# UPF0587 protein C1orf123 homolog (0610037L13Rik), Mus musculus

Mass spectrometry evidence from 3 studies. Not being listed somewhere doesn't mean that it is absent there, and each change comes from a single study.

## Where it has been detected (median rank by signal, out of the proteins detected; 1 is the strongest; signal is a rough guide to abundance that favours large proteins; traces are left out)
* Hepa 1-6 cells  rank 620 of 4500 (1 study)
* tibialis anterior muscle  rank 580 of 2000 (1 study)
* aorta  rank 1400 of 4800 (1 study)
* tendon  rank 1600 of 2300 (1 study)